## Bos taurus Protein odr-4 homolog (ODR4)

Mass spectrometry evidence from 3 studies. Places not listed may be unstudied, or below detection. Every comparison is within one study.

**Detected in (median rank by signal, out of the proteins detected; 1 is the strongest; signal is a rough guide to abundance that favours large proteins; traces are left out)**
- myoblasts	#2400 of 4800 (1 study)
- granulosa cells	#2300 of 4100 (1 study)
- kidney	#3500 of 5200 (1 study)